== Os06g0175500 – Os06g0175500 protein in Oryza sativa ==

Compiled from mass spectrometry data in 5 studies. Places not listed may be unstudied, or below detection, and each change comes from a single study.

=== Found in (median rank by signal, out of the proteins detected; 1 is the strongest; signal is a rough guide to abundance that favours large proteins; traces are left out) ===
seedling; rank 2200 of 4200 (1 study)
leaf; rank 2900 of 7000 (2 studies, 2300 to 3500)
shoot; rank 2400 of 4300 (1 study)

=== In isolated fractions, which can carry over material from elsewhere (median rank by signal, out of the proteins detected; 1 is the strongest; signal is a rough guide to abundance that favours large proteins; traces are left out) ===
etiolated seedling, plasma membrane; rank 370 of 1500 (1 study)
leaf sheath, plasma membrane; rank 560 of 1900 (1 study)